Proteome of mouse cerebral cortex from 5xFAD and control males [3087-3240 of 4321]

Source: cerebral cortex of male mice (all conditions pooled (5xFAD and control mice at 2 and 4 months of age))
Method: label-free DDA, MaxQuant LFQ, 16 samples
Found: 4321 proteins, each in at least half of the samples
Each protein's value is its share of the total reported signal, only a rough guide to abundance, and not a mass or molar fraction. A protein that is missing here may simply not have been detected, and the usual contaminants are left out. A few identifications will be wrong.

{"rank": 3087, "gene": "Tgm2", "protein": "Protein-glutamine gamma-glutamyltransferase 2", "amount (ppm)": 15, "seen in": "16/16"}
{"rank": 3088, "gene": "Camlg", "protein": "Guided entry of tail-anchored proteins factor CAMLG", "amount (ppm)": 15, "seen in": "16/16"}
{"rank": 3089, "gene": "Ppil1", "protein": "Peptidyl-prolyl cis-trans isomerase-like 1", "amount (ppm)": 15, "seen in": "16/16"}
{"rank": 3090, "gene": "Rbm25", "protein": "RNA-binding protein 25", "amount (ppm)": 15, "seen in": "16/16"}
{"rank": 3091, "gene": "Chmp2b", "protein": "Charged multivesicular body protein 2b", "amount (ppm)": 14, "seen in": "15/16"}
{"rank": 3092, "gene": "Olfm2", "protein": "Noelin-2", "amount (ppm)": 14, "seen in": "16/16"}
{"rank": 3093, "gene": "Pnma8b", "protein": "PNMA family member 8B", "amount (ppm)": 14, "seen in": "16/16"}
{"rank": 3094, "gene": "Elp3", "protein": "Elongator complex protein 3", "amount (ppm)": 14, "seen in": "16/16"}
{"rank": 3095, "gene": "Cpsf7", "protein": "Cleavage and polyadenylation specificity factor subunit 7", "amount (ppm)": 14, "seen in": "16/16"}
{"rank": 3096, "gene": "Gfpt1", "protein": "Glutamine--fructose-6-phosphate aminotransferase [isomerizing] 1", "amount (ppm)": 14, "seen in": "15/16"}
{"rank": 3097, "gene": "Iba57", "protein": "Iron-sulfur cluster assembly factor IBA57, mitochondrial", "amount (ppm)": 14, "seen in": "16/16"}
{"rank": 3098, "gene": "Ctsa", "protein": "Lysosomal protective protein", "amount (ppm)": 14, "seen in": "16/16"}
{"rank": 3099, "gene": "Agpat1", "protein": "1-acyl-sn-glycerol-3-phosphate acyltransferase alpha", "amount (ppm)": 14, "seen in": "15/16"}
{"rank": 3100, "gene": "Gsdme", "protein": "Gasdermin-E", "amount (ppm)": 14, "seen in": "16/16"}
{"rank": 3101, "gene": "Lrrc4c", "protein": "Leucine-rich repeat-containing protein 4C", "amount (ppm)": 14, "seen in": "16/16"}
{"rank": 3102, "gene": "Golgb1", "protein": "Golgin B1", "amount (ppm)": 14, "seen in": "14/16"}
{"rank": 3103, "gene": "Cspg4", "protein": "Chondroitin sulfate proteoglycan 4", "amount (ppm)": 14, "seen in": "16/16"}
{"rank": 3104, "gene": "Zyg11b", "protein": "Protein zyg-11 homolog B", "amount (ppm)": 14, "seen in": "16/16"}
{"rank": 3105, "gene": "Pank4", "protein": "4'-phosphopantetheine phosphatase", "amount (ppm)": 14, "seen in": "16/16"}
{"rank": 3106, "gene": "Fsd1l", "protein": "FSD1-like protein", "amount (ppm)": 14, "seen in": "16/16"}
{"rank": 3107, "gene": "Tbc1d17", "protein": "TBC1 domain family member 17", "amount (ppm)": 14, "seen in": "16/16"}
{"rank": 3108, "gene": "Kit", "protein": "Mast/stem cell growth factor receptor Kit", "amount (ppm)": 14, "seen in": "16/16"}
{"rank": 3109, "gene": "Mlip", "protein": "Muscular LMNA-interacting protein", "amount (ppm)": 14, "seen in": "16/16"}
{"rank": 3110, "gene": "Ccdc127", "protein": "Coiled-coil domain-containing protein 127", "amount (ppm)": 14, "seen in": "16/16"}
{"rank": 3111, "gene": "Agpat5", "protein": "1-acyl-sn-glycerol-3-phosphate acyltransferase epsilon", "amount (ppm)": 14, "seen in": "16/16"}
{"rank": 3112, "gene": "Aacs", "protein": "Acetoacetyl-CoA synthetase", "amount (ppm)": 14, "seen in": "16/16"}
{"rank": 3113, "gene": "Ppp1r13b", "protein": "Apoptosis-stimulating of p53 protein 1", "amount (ppm)": 14, "seen in": "16/16"}
{"rank": 3114, "gene": "Mmaa", "protein": "Methylmalonic aciduria type A homolog, mitochondrial", "amount (ppm)": 14, "seen in": "16/16"}
{"rank": 3115, "gene": "Smarcd1", "protein": "SWI/SNF-related matrix-associated actin-dependent regulator of chromatin subfamily D member 1", "amount (ppm)": 14, "seen in": "16/16"}
{"rank": 3116, "gene": "Osbpl10", "protein": "Oxysterol-binding protein-related protein 10", "amount (ppm)": 14, "seen in": "16/16"}
{"rank": 3117, "gene": "Rbp1", "protein": "Retinol-binding protein 1", "amount (ppm)": 14, "seen in": "16/16"}
{"rank": 3118, "gene": "Arfip1", "protein": "Arfaptin-1", "amount (ppm)": 14, "seen in": "16/16"}
{"rank": 3119, "gene": "Mrrf", "protein": "Ribosome-recycling factor, mitochondrial", "amount (ppm)": 14, "seen in": "16/16"}
{"rank": 3120, "gene": "Reep1", "protein": "Receptor expression-enhancing protein 1", "amount (ppm)": 14, "seen in": "16/16"}
{"rank": 3121, "gene": "Tm9sf4", "protein": "Transmembrane 9 superfamily member 4", "amount (ppm)": 14, "seen in": "14/16"}
{"rank": 3122, "gene": "Hmgn5", "protein": "High mobility group nucleosome-binding domain-containing protein 5", "amount (ppm)": 14, "seen in": "16/16"}
{"rank": 3123, "gene": "Ttc9", "protein": "Tetratricopeptide repeat protein 9A", "amount (ppm)": 14, "seen in": "16/16"}
{"rank": 3124, "gene": "Trappc14", "protein": "Trafficking protein particle complex subunit 14", "amount (ppm)": 14, "seen in": "16/16"}
{"rank": 3125, "gene": "Fkbp15", "protein": "FK506-binding protein 15", "amount (ppm)": 14, "seen in": "16/16"}
{"rank": 3126, "gene": "Slc25a44", "protein": "Solute carrier family 25 member 44", "amount (ppm)": 14, "seen in": "16/16"}
{"rank": 3127, "gene": "Zer1", "protein": "Protein zer-1 homolog", "amount (ppm)": 14, "seen in": "16/16"}
{"rank": 3128, "gene": "Babam2", "protein": "BRISC and BRCA1-A complex member 2", "amount (ppm)": 14, "seen in": "16/16"}
{"rank": 3129, "gene": "Sap18", "protein": "Histone deacetylase complex subunit SAP18", "amount (ppm)": 14, "seen in": "16/16"}
{"rank": 3130, "gene": "Lrrtm4", "protein": "Leucine-rich repeat transmembrane neuronal protein 4", "amount (ppm)": 14, "seen in": "16/16"}
{"rank": 3131, "gene": "Ssrp1", "protein": "FACT complex subunit SSRP1", "amount (ppm)": 14, "seen in": "16/16"}
{"rank": 3132, "gene": "Ralbp1", "protein": "RalA-binding protein 1", "amount (ppm)": 14, "seen in": "16/16"}
{"rank": 3133, "gene": "Vps28", "protein": "Vacuolar protein sorting-associated protein 28 homolog", "amount (ppm)": 14, "seen in": "16/16"}
{"rank": 3134, "gene": "Dnajc19", "protein": "Mitochondrial import inner membrane translocase subunit TIM14", "amount (ppm)": 14, "seen in": "15/16"}
{"rank": 3135, "gene": "Nup205", "protein": "Nucleoporin 205", "amount (ppm)": 14, "seen in": "16/16"}
{"rank": 3136, "gene": "Prkag1", "protein": "5'-AMP-activated protein kinase subunit gamma-1", "amount (ppm)": 14, "seen in": "16/16"}
{"rank": 3137, "gene": "Arl1", "protein": "ADP-ribosylation factor-like protein 1", "amount (ppm)": 14, "seen in": "16/16"}
{"rank": 3138, "gene": "Pgs1", "protein": "CDP-diacylglycerol--glycerol-3-phosphate 3-phosphatidyltransferase, mitochondrial", "amount (ppm)": 14, "seen in": "16/16"}
{"rank": 3139, "gene": "Rps6ka5", "protein": "Ribosomal protein S6 kinase alpha-5", "amount (ppm)": 14, "seen in": "16/16"}
{"rank": 3140, "gene": "Urod", "protein": "Uroporphyrinogen decarboxylase", "amount (ppm)": 14, "seen in": "16/16"}
{"rank": 3141, "gene": "Rcc1", "protein": "Regulator of chromosome condensation", "amount (ppm)": 14, "seen in": "16/16"}
{"rank": 3142, "gene": "Ogfr", "protein": "Opioid growth factor receptor", "amount (ppm)": 14, "seen in": "16/16"}
{"rank": 3143, "gene": "Ppat", "protein": "Amidophosphoribosyltransferase", "amount (ppm)": 14, "seen in": "16/16"}
{"rank": 3144, "gene": "Usp32", "protein": "Ubiquitin carboxyl-terminal hydrolase 32", "amount (ppm)": 14, "seen in": "16/16"}
{"rank": 3145, "gene": "Tpm2", "protein": "Tropomyosin beta chain", "amount (ppm)": 14, "seen in": "16/16"}
{"rank": 3146, "gene": "Ppp2r2d", "protein": "Serine/threonine-protein phosphatase 2A 55 kDa regulatory subunit B delta isoform", "amount (ppm)": 14, "seen in": "16/16"}
{"rank": 3147, "gene": "Map4k3", "protein": "Mitogen-activated protein kinase kinase kinase kinase 3", "amount (ppm)": 14, "seen in": "16/16"}
{"rank": 3148, "gene": "Emc7", "protein": "Endoplasmic reticulum membrane protein complex subunit 7", "amount (ppm)": 14, "seen in": "15/16"}
{"rank": 3149, "gene": "Plcd1", "protein": "1-phosphatidylinositol 4,5-bisphosphate phosphodiesterase delta-1", "amount (ppm)": 14, "seen in": "16/16"}
{"rank": 3150, "gene": "Pcbd1", "protein": "Pterin-4-alpha-carbinolamine dehydratase", "amount (ppm)": 14, "seen in": "11/16"}
{"rank": 3151, "gene": "Dap3", "protein": "Small ribosomal subunit protein mS29", "amount (ppm)": 14, "seen in": "16/16"}
{"rank": 3152, "gene": "Prkaa1", "protein": "5'-AMP-activated protein kinase catalytic subunit alpha-1", "amount (ppm)": 14, "seen in": "16/16"}
{"rank": 3153, "gene": "Clvs2", "protein": "Clavesin-2", "amount (ppm)": 14, "seen in": "16/16"}
{"rank": 3154, "gene": "Hcn2", "protein": "Potassium/sodium hyperpolarization-activated cyclic nucleotide-gated channel 2", "amount (ppm)": 14, "seen in": "16/16"}
{"rank": 3155, "gene": "Cfap418", "protein": "Cilia- and flagella-associated protein 418", "amount (ppm)": 14, "seen in": "13/16"}
{"rank": 3156, "gene": "Seh1l", "protein": "Nucleoporin SEH1", "amount (ppm)": 14, "seen in": "16/16"}
{"rank": 3157, "gene": "Atp6ap2", "protein": "Renin receptor", "amount (ppm)": 14, "seen in": "16/16"}
{"rank": 3158, "gene": "Tcp11l1", "protein": "T-complex protein 11-like protein 1", "amount (ppm)": 14, "seen in": "16/16"}
{"rank": 3159, "gene": "Nipsnap3b", "protein": "Protein NipSnap homolog 3B", "amount (ppm)": 14, "seen in": "14/16"}
{"rank": 3160, "gene": "Gstt1", "protein": "Glutathione S-transferase theta-1", "amount (ppm)": 14, "seen in": "16/16"}
{"rank": 3161, "gene": "Arfgap3", "protein": "ADP-ribosylation factor GTPase-activating protein 3", "amount (ppm)": 14, "seen in": "16/16"}
{"rank": 3162, "gene": "Birc6", "protein": "Dual E2 ubiquitin-conjugating enzyme/E3 ubiquitin-protein ligase BIRC6", "amount (ppm)": 14, "seen in": "16/16"}
{"rank": 3163, "gene": "Ddx46", "protein": "Probable ATP-dependent RNA helicase DDX46", "amount (ppm)": 14, "seen in": "16/16"}
{"rank": 3164, "gene": "Mta2", "protein": "Metastasis-associated protein MTA2", "amount (ppm)": 14, "seen in": "16/16"}
{"rank": 3165, "gene": "Sec61a2", "protein": "Protein transport protein Sec61 subunit alpha isoform 2", "amount (ppm)": 14, "seen in": "16/16"}
{"rank": 3166, "gene": "Mybbp1a", "protein": "Myb-binding protein 1A", "amount (ppm)": 14, "seen in": "16/16"}
{"rank": 3167, "gene": "Smc3", "protein": "Structural maintenance of chromosomes protein 3", "amount (ppm)": 13, "seen in": "16/16"}
{"rank": 3168, "gene": "Rundc3a", "protein": "RUN domain-containing protein 3A", "amount (ppm)": 13, "seen in": "16/16"}
{"rank": 3169, "gene": "Cpox", "protein": "Oxygen-dependent coproporphyrinogen-III oxidase, mitochondrial", "amount (ppm)": 13, "seen in": "16/16"}
{"rank": 3170, "gene": "Slc22a23", "protein": "Solute carrier family 22 member 23", "amount (ppm)": 13, "seen in": "16/16"}
{"rank": 3171, "gene": "Msi2", "protein": "RNA-binding protein Musashi homolog 2", "amount (ppm)": 13, "seen in": "16/16"}
{"rank": 3172, "gene": "Aida", "protein": "Axin interactor, dorsalization-associated protein", "amount (ppm)": 13, "seen in": "16/16"}
{"rank": 3173, "gene": "Serpina1b", "protein": "Alpha-1-antitrypsin 1-2", "amount (ppm)": 13, "seen in": "15/16"}
{"rank": 3174, "gene": "Hexa", "protein": "Beta-hexosaminidase subunit alpha", "amount (ppm)": 13, "seen in": "16/16"}
{"rank": 3175, "gene": "Psme3", "protein": "Proteasome activator complex subunit 3", "amount (ppm)": 13, "seen in": "13/16"}
{"rank": 3176, "gene": "Spart", "protein": "Spartin", "amount (ppm)": 13, "seen in": "16/16"}
{"rank": 3177, "gene": "Nsdhl", "protein": "Sterol-4-alpha-carboxylate 3-dehydrogenase, decarboxylating", "amount (ppm)": 13, "seen in": "16/16"}
{"rank": 3178, "gene": "Nhsl2", "protein": "NHS-like protein 2", "amount (ppm)": 13, "seen in": "16/16"}
{"rank": 3179, "gene": "Cdh6", "protein": "Cadherin-6", "amount (ppm)": 13, "seen in": "16/16"}
{"rank": 3180, "gene": "Txndc12", "protein": "Thioredoxin domain-containing protein 12", "amount (ppm)": 13, "seen in": "16/16"}
{"rank": 3181, "gene": "Cpped1", "protein": "Serine/threonine-protein phosphatase CPPED1", "amount (ppm)": 13, "seen in": "16/16"}
{"rank": 3182, "gene": "Mlst8", "protein": "Target of rapamycin complex subunit LST8", "amount (ppm)": 13, "seen in": "16/16"}
{"rank": 3183, "gene": "Arsa", "protein": "Arylsulfatase A", "amount (ppm)": 13, "seen in": "15/16"}
{"rank": 3184, "gene": "Lynx1", "protein": "Ly-6/neurotoxin-like protein 1", "amount (ppm)": 13, "seen in": "16/16"}
{"rank": 3185, "gene": "Gcc2", "protein": "GRIP and coiled-coil domain-containing protein 2", "amount (ppm)": 13, "seen in": "16/16"}
{"rank": 3186, "gene": "Lsm12", "protein": "Protein LSM12", "amount (ppm)": 13, "seen in": "13/16"}
{"rank": 3187, "gene": "Fam114a2", "protein": "Protein FAM114A2", "amount (ppm)": 13, "seen in": "16/16"}
{"rank": 3188, "gene": "Lrrfip1", "protein": "Leucine rich repeat (in FLII) interacting protein 1", "amount (ppm)": 13, "seen in": "16/16"}
{"rank": 3189, "gene": "Zzef1", "protein": "Zinc finger ZZ-type and EF-hand domain-containing protein 1", "amount (ppm)": 13, "seen in": "16/16"}
{"rank": 3190, "gene": "Sorcs2", "protein": "VPS10 domain-containing receptor SorCS2", "amount (ppm)": 13, "seen in": "16/16"}
{"rank": 3191, "gene": "Mix23", "protein": "Protein MIX23", "amount (ppm)": 13, "seen in": "16/16"}
{"rank": 3192, "gene": "Snx16", "protein": "Sorting nexin-16", "amount (ppm)": 13, "seen in": "16/16"}
{"rank": 3193, "gene": "Kidins220", "protein": "Kinase D-interacting substrate of 220 kDa", "amount (ppm)": 13, "seen in": "16/16"}
{"rank": 3194, "gene": "Adcy5/Adcy6", "protein": "Adenylate cyclase type 5", "amount (ppm)": 13, "seen in": "16/16"}
{"rank": 3195, "gene": "Jakmip1", "protein": "Janus kinase and microtubule-interacting protein 1", "amount (ppm)": 13, "seen in": "16/16"}
{"rank": 3196, "gene": "Acp6", "protein": "Lysophosphatidic acid phosphatase type 6", "amount (ppm)": 13, "seen in": "15/16"}
{"rank": 3197, "gene": "Ddhd1", "protein": "Phospholipase DDHD1", "amount (ppm)": 13, "seen in": "16/16"}
{"rank": 3198, "gene": "Ap3b1", "protein": "AP-3 complex subunit beta-1", "amount (ppm)": 13, "seen in": "13/16"}
{"rank": 3199, "gene": "Apbb1", "protein": "Amyloid beta precursor protein binding family B member 1", "amount (ppm)": 13, "seen in": "16/16"}
{"rank": 3200, "gene": "Eif2b4", "protein": "Translation initiation factor eIF2B subunit delta", "amount (ppm)": 13, "seen in": "16/16"}
{"rank": 3201, "gene": "Ephb6", "protein": "Ephrin type-B receptor 6", "amount (ppm)": 13, "seen in": "16/16"}
{"rank": 3202, "gene": "Fam120c", "protein": "Constitutive coactivator of PPAR-gamma-like protein 2", "amount (ppm)": 13, "seen in": "16/16"}
{"rank": 3203, "gene": "Snrnp40", "protein": "U5 small nuclear ribonucleoprotein 40 kDa protein", "amount (ppm)": 13, "seen in": "16/16"}
{"rank": 3204, "gene": "Prpf31", "protein": "U4/U6 small nuclear ribonucleoprotein Prp31", "amount (ppm)": 13, "seen in": "16/16"}
{"rank": 3205, "gene": "Bsdc1", "protein": "BSD domain-containing protein 1", "amount (ppm)": 13, "seen in": "16/16"}
{"rank": 3206, "gene": "Tigar", "protein": "Fructose-2,6-bisphosphatase TIGAR", "amount (ppm)": 13, "seen in": "16/16"}
{"rank": 3207, "gene": "Spryd7", "protein": "SPRY domain-containing protein 7", "amount (ppm)": 13, "seen in": "16/16"}
{"rank": 3208, "gene": "Tbl1xr1", "protein": "F-box-like/WD repeat-containing protein TBL1XR1", "amount (ppm)": 13, "seen in": "16/16"}
{"rank": 3209, "gene": "Abracl", "protein": "Costars family protein ABRACL", "amount (ppm)": 13, "seen in": "10/16"}
{"rank": 3210, "gene": "Mrpl37", "protein": "Large ribosomal subunit protein mL37", "amount (ppm)": 13, "seen in": "14/16"}
{"rank": 3211, "gene": "Ralyl", "protein": "RNA-binding Raly-like protein", "amount (ppm)": 13, "seen in": "16/16"}
{"rank": 3212, "gene": "Pmm2", "protein": "Phosphomannomutase 2", "amount (ppm)": 13, "seen in": "16/16"}
{"rank": 3213, "gene": "Mocs3", "protein": "Adenylyltransferase and sulfurtransferase MOCS3", "amount (ppm)": 13, "seen in": "15/16"}
{"rank": 3214, "gene": "Tiam2", "protein": "Rho guanine nucleotide exchange factor TIAM2", "amount (ppm)": 13, "seen in": "16/16"}
{"rank": 3215, "gene": "Ppp2r5b", "protein": "Serine/threonine-protein phosphatase 2A 56 kDa regulatory subunit beta isoform", "amount (ppm)": 13, "seen in": "16/16"}
{"rank": 3216, "gene": "Mmab", "protein": "Corrinoid adenosyltransferase MMAB", "amount (ppm)": 13, "seen in": "16/16"}
{"rank": 3217, "gene": "Tra2a", "protein": "Transformer-2 protein homolog alpha", "amount (ppm)": 13, "seen in": "16/16"}
{"rank": 3218, "gene": "Slc30a9", "protein": "Proton-coupled zinc antiporter SLC30A9, mitochondrial", "amount (ppm)": 13, "seen in": "16/16"}
{"rank": 3219, "gene": "Plrg1", "protein": "Pleiotropic regulator 1", "amount (ppm)": 13, "seen in": "16/16"}
{"rank": 3220, "gene": "Ces1c", "protein": "Carboxylesterase 1C", "amount (ppm)": 13, "seen in": "16/16"}
{"rank": 3221, "gene": "Ipo11", "protein": "Importin-11", "amount (ppm)": 13, "seen in": "16/16"}
{"rank": 3222, "gene": "Tusc3", "protein": "Dolichyl-diphosphooligosaccharide--protein glycosyltransferase subunit TUSC3", "amount (ppm)": 13, "seen in": "15/16"}
{"rank": 3223, "gene": "Prune2", "protein": "Protein prune homolog 2", "amount (ppm)": 13, "seen in": "15/16"}
{"rank": 3224, "gene": "Ptpn1", "protein": "Tyrosine-protein phosphatase non-receptor type 1", "amount (ppm)": 13, "seen in": "16/16"}
{"rank": 3225, "gene": "U2surp", "protein": "U2 snRNP-associated SURP motif-containing protein", "amount (ppm)": 13, "seen in": "16/16"}
{"rank": 3226, "gene": "Limch1", "protein": "LIM and calponin homology domains-containing protein 1", "amount (ppm)": 12, "seen in": "16/16"}
{"rank": 3227, "gene": "Tmco1", "protein": "Calcium load-activated calcium channel", "amount (ppm)": 12, "seen in": "16/16"}
{"rank": 3228, "gene": "Pon2", "protein": "Serum paraoxonase/arylesterase 2", "amount (ppm)": 12, "seen in": "16/16"}
{"rank": 3229, "gene": "Faah", "protein": "Fatty-acid amide hydrolase 1", "amount (ppm)": 12, "seen in": "16/16"}
{"rank": 3230, "gene": "Polr2h", "protein": "DNA-directed RNA polymerases I, II, and III subunit RPABC3", "amount (ppm)": 12, "seen in": "16/16"}
{"rank": 3231, "gene": "Cdc5l", "protein": "Cell division cycle 5-like protein", "amount (ppm)": 12, "seen in": "16/16"}
{"rank": 3232, "gene": "Denr", "protein": "Density-regulated protein", "amount (ppm)": 12, "seen in": "14/16"}
{"rank": 3233, "gene": "Bzw2", "protein": "eIF5-mimic protein 1", "amount (ppm)": 12, "seen in": "16/16"}
{"rank": 3234, "gene": "Tmem132a", "protein": "Transmembrane protein 132A", "amount (ppm)": 12, "seen in": "16/16"}
{"rank": 3235, "gene": "Ubr1", "protein": "E3 ubiquitin-protein ligase UBR1", "amount (ppm)": 12, "seen in": "16/16"}
{"rank": 3236, "gene": "Clec2l", "protein": "C-type lectin domain family 2 member L", "amount (ppm)": 12, "seen in": "15/16"}
{"rank": 3237, "gene": "Gpt", "protein": "Alanine aminotransferase 1", "amount (ppm)": 12, "seen in": "16/16"}
{"rank": 3238, "gene": "Kng1", "protein": "Kininogen-1", "amount (ppm)": 12, "seen in": "16/16"}
{"rank": 3239, "gene": "Isoc1", "protein": "Isochorismatase domain-containing protein 1", "amount (ppm)": 12, "seen in": "16/16"}
{"rank": 3240, "gene": "Snrk", "protein": "SNF-related serine/threonine-protein kinase", "amount (ppm)": 12, "seen in": "16/16"}